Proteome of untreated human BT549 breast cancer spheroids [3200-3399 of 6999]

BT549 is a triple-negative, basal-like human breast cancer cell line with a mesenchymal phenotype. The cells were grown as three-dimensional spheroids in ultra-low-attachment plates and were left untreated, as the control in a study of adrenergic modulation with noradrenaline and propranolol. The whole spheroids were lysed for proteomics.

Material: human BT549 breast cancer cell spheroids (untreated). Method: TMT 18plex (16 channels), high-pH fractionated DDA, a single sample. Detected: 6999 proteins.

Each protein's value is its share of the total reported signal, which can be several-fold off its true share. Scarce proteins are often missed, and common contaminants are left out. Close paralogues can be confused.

Gene name,Protein name,Share (ppm)
TMCO1,Calcium load-activated calcium channel,45
TIMM17B,Mitochondrial import inner membrane translocase subunit Tim17-B,45
UBTD1,Ubiquitin domain-containing protein 1,45
MYD88,Myeloid differentiation primary response protein MyD88,45
CDC27,Cell division cycle protein 27 homolog,45
VMP1,Vacuole membrane protein 1,45
SNRPD1,Small nuclear ribonucleoprotein Sm D1,44
CETN3,Centrin-3,44
MRPL58,Large ribosomal subunit protein mL62,44
LLGL1,Lethal(2) giant larvae protein homolog 1,44
USP32,Ubiquitin carboxyl-terminal hydrolase 32,44
TRAPPC13,Trafficking protein particle complex subunit 13,44
RANBP6,Ran-binding protein 6,44
CAMSAP2,Calmodulin-regulated spectrin-associated protein 2,44
SOAT1,Sterol O-acyltransferase 1,44
TNPO2,Transportin-2,44
RAP2B,Ras-related protein Rap-2b,44
UBL5,Ubiquitin-like protein 5,44
TRMT5,tRNA (guanine(37)-N(1))-methyltransferase,44
SMARCAD1,SWI/SNF-related matrix-associated actin-dependent regulator of chromatin subfamily A containing DEAD/H box 1,44
COPS8,COP9 signalosome complex subunit 8,44
OTUD7B,OTU domain-containing protein 7B,44
SMPD4,Sphingomyelin phosphodiesterase 4,44
RPLP1,Large ribosomal subunit protein P1,44
DIMT1,Dimethyladenosine transferase,44
RPTOR,Regulatory-associated protein of mTOR,44
VPS8,Vacuolar protein sorting-associated protein 8 homolog,44
LSM7,U6 snRNA-associated Sm-like protein LSm7,44
ZFYVE1,Zinc finger FYVE domain-containing protein 1,44
SLC4A2,Anion exchange protein 2,44
RBM47,RNA-binding protein 47,44
PIK3C2A,Phosphatidylinositol 4-phosphate 3-kinase C2 domain-containing subunit alpha,44
NCOR1,Nuclear receptor corepressor 1,44
GALNT1,Polypeptide N-acetylgalactosaminyltransferase 1,44
TSC1,Hamartin,44
FADS2,Acyl-CoA 6-desaturase,44
SMNDC1,Survival of motor neuron-related-splicing factor 30,44
TXNDC12,Thioredoxin domain-containing protein 12,44
RUNX3,Runt-related transcription factor 3,44
IRF3,Interferon regulatory factor 3,44
NOP9,Nucleolar protein 9,44
CCNB1,G2/mitotic-specific cyclin-B1,44
DCUN1D1,DCN1-like protein 1,44
B2M,Beta-2-microglobulin,44
CSNK2B,Casein kinase II subunit beta,44
RBBP9,Serine hydrolase RBBP9,44
MRPL27,Large ribosomal subunit protein bL27m,44
ARMCX2,Armadillo repeat-containing X-linked protein 2,44
KLC4,Kinesin light chain 4,44
MRPL16,Large ribosomal subunit protein uL16m,44
NDC1,Nucleoporin NDC1,44
PMM2,Phosphomannomutase 2,44
MRPL22,Large ribosomal subunit protein uL22m,44
TCAF1,TRPM8 channel-associated factor 1,44
TRIM56,E3 ubiquitin-protein ligase TRIM56,43
AGPAT5,1-acyl-sn-glycerol-3-phosphate acyltransferase epsilon,43
NOSIP,Nitric oxide synthase-interacting protein,43
NFS1,Cysteine desulfurase,43
PKP3,Plakophilin-3,43
VPS13D,Intermembrane lipid transfer protein VPS13D,43
NOTCH3,Neurogenic locus notch homolog protein 3,43
NOL6,Nucleolar protein 6,43
SPECC1L,Cytospin-A,43
MSMO1,Methylsterol monooxygenase 1,43
MRPL20,Large ribosomal subunit protein bL20m,43
TP53RK,EKC/KEOPS complex subunit TP53RK,43
MRPS2,Small ribosomal subunit protein uS2m,43
HECTD3,E3 ubiquitin-protein ligase HECTD3,43
PARN,Poly(A)-specific ribonuclease PARN,43
SENP3,Sentrin-specific protease 3,43
DDX47,Probable ATP-dependent RNA helicase DDX47,43
WDR33,pre-mRNA 3' end processing protein WDR33,43
NUSAP1,Nucleolar and spindle-associated protein 1,43
CPPED1,Serine/threonine-protein phosphatase CPPED1,43
DDI2,Protein DDI1 homolog 2,43
NFIC,Nuclear factor 1 C-type,43
GDE1,Glycerophosphodiester phosphodiesterase 1,43
RBPJ,Recombining binding protein suppressor of hairless,43
NCEH1,Neutral cholesterol ester hydrolase 1,43
ZC3HC1,Zinc finger C3HC-type protein 1,43
RTCA,RNA 3'-terminal phosphate cyclase,43
ARHGAP12,Rho GTPase-activating protein 12,43
CREBBP,CREB-binding protein,43
GTF3C2,General transcription factor 3C polypeptide 2,43
CLPP,"ATP-dependent Clp protease proteolytic subunit, mitochondrial",43
PPIH,Peptidyl-prolyl cis-trans isomerase H,43
ATP5F1EP2,"ATP synthase subunit epsilon-like protein, mitochondrial",43
PAXBP1,PAX3- and PAX7-binding protein 1,43
PLEKHA5,Pleckstrin homology domain-containing family A member 5,43
DCUN1D5,DCN1-like protein 5,43
MFSD10,Major facilitator superfamily domain-containing protein 10,43
TMEM11,"Transmembrane protein 11, mitochondrial",43
BOD1L1,Biorientation of chromosomes in cell division protein 1-like 1,42
CSNK1G1,Casein kinase I isoform gamma-1,42
ASAP1,"Arf-GAP with SH3 domain, ANK repeat and PH domain-containing protein 1",42
CYB5B,Cytochrome b5 type B,42
SNRPD3,Small nuclear ribonucleoprotein Sm D3,42
NUBP1,Cytosolic Fe-S cluster assembly factor NUBP1,42
MT-ND1,NADH-ubiquinone oxidoreductase chain 1,42
PHYH,"Phytanoyl-CoA dioxygenase, peroxisomal",42
ANAPC7,Anaphase-promoting complex subunit 7,42
ABCB7,"Iron-sulfur clusters transporter ABCB7, mitochondrial",42
MTX2,Metaxin-2,42
KCNAB2,Voltage-gated potassium channel subunit beta-2,42
BAZ1A,Bromodomain adjacent to zinc finger domain protein 1A,42
SELENBP1,Methanethiol oxidase,42
RBM5,RNA-binding protein 5,42
FAM20B,Glycosaminoglycan xylosylkinase,42
UBA5,Ubiquitin-like modifier-activating enzyme 5,42
GBP2,Guanylate-binding protein 2,42
GDAP1,Ganglioside-induced differentiation-associated protein 1,42
ASAH1,Acid ceramidase,42
SPR,Sepiapterin reductase,42
PPID,Peptidyl-prolyl cis-trans isomerase D,42
MAN1A2,"Mannosyl-oligosaccharide 1,2-alpha-mannosidase IB",42
TMEM30A,Cell cycle control protein 50A,42
PARS2,"Probable proline--tRNA ligase, mitochondrial",42
LLGL2,LLGL scribble cell polarity complex component 2,42
HELZ,Probable helicase with zinc finger domain,42
HPSE,Heparanase,42
REFSEQ:XP_001252647,(Bos taurus) similar to endopin 2B,42
AUH,"Methylglutaconyl-CoA hydratase, mitochondrial",41
SSH3,Protein phosphatase Slingshot homolog 3,41
SYT11,Synaptotagmin-11,41
PIN4,Peptidyl-prolyl cis-trans isomerase NIMA-interacting 4,41
STAG1,Cohesin subunit SA-1,41
ARIH1,E3 ubiquitin-protein ligase ARIH1,41
GHDC,GH3 domain-containing protein,41
NMRAL1,NmrA-like family domain-containing protein 1,41
ACTR10,Actin-related protein 10,41
ERCC6L,DNA excision repair protein ERCC-6-like,41
DMAP1,DNA methyltransferase 1-associated protein 1,41
ARID2,AT-rich interactive domain-containing protein 2,41
GID8,Glucose-induced degradation protein 8 homolog,41
GALK2,N-acetylgalactosamine kinase,41
CRELD2,Protein disulfide isomerase CRELD2,41
FOXRED1,FAD-dependent oxidoreductase domain-containing protein 1,41
RSRC2,Arginine/serine-rich coiled-coil protein 2,41
HSF1,Heat shock factor protein 1,41
ECH1,"Delta(3,5)-Delta(2,4)-dienoyl-CoA isomerase, mitochondrial",41
ATP5MK,"ATP synthase F(0) complex subunit k, mitochondrial",41
ACOT8,Acyl-coenzyme A thioesterase 8,41
HCCS,Holocytochrome c-type synthase,41
GCDH,"Glutaryl-CoA dehydrogenase, mitochondrial",41
FAM3C,Protein FAM3C,41
YY1,Transcriptional repressor protein YY1,41
NDUFA13,NADH dehydrogenase [ubiquinone] 1 alpha subcomplex subunit 13,41
REPS1,RalBP1-associated Eps domain-containing protein 1,41
AURKB,Aurora kinase B,41
PPIE,Peptidyl-prolyl cis-trans isomerase E,41
SERPINA3,Alpha-1-antichymotrypsin,41
FKBP11,Peptidyl-prolyl cis-trans isomerase FKBP11,41
PDPK1,3-phosphoinositide-dependent protein kinase 1,41
SCAF11,Protein SCAF11,41
CIC,Protein capicua homolog,41
SHOC2,Leucine-rich repeat protein SHOC-2,41
P3H2,Prolyl 3-hydroxylase 2,41
INTS9,Integrator complex subunit 9,41
SPCS3,Signal peptidase complex subunit 3,41
BPHL,Serine hydrolase BPHL,41
DAB2,Disabled homolog 2,40
ZNF217,Zinc finger protein 217,40
ALG6,"Dolichyl pyrophosphate Man9GlcNAc2 alpha-1,3-glucosyltransferase",40
BMI1,Polycomb complex protein BMI-1,40
SNX18,Sorting nexin-18,40
USP28,Ubiquitin carboxyl-terminal hydrolase 28,40
MUC1,Mucin-1,40
TOLLIP,Toll-interacting protein,40
EPS8L2,Epidermal growth factor receptor kinase substrate 8-like protein 2,40
MIPEP,Mitochondrial intermediate peptidase,40
CYBC1,Cytochrome b-245 chaperone 1,40
KIF5A,Kinesin heavy chain isoform 5A,40
KCMF1,E3 ubiquitin-protein ligase KCMF1,40
OAS1,2'-5'-oligoadenylate synthase 1,40
CEMIP2,Cell surface hyaluronidase CEMIP2,40
UBXN7,UBX domain-containing protein 7,40
SAT2,Thialysine N-epsilon-acetyltransferase,40
SPEN,Msx2-interacting protein,40
KNTC1,Kinetochore-associated protein 1,40
QPRT,Nicotinate-nucleotide pyrophosphorylase [carboxylating],40
METAP1,Methionine aminopeptidase 1,40
ACSS1,"Acetyl-coenzyme A synthetase 2-like, mitochondrial",40
SEPTIN10,Septin-10,40
ITM2C,Integral membrane protein 2C,40
RAP1A,Ras-related protein Rap-1A,40
DPH1,2-(3-amino-3-carboxypropyl)histidine synthase subunit 1,40
SETD7,Histone-lysine N-methyltransferase SETD7,40
TSPYL1,Testis-specific Y-encoded-like protein 1,40
THG1L,Probable tRNA(His) guanylyltransferase,40
GIT2,ARF GTPase-activating protein GIT2,40
C17orf75,Protein Njmu-R1,40
ALKBH5,RNA demethylase ALKBH5,40
GNB4,Guanine nucleotide-binding protein subunit beta-4,40
SPATS2,Spermatogenesis-associated serine-rich protein 2,40
IFIH1,Interferon-induced helicase C domain-containing protein 1,40
COX15,Heme A synthase COX15,40
STAT2,Signal transducer and activator of transcription 2,40
TRAM1,Translocating chain-associated membrane protein 1,40
ITCH,E3 ubiquitin-protein ligase Itchy homolog,40
DUT,"Deoxyuridine 5'-triphosphate nucleotidohydrolase, mitochondrial",40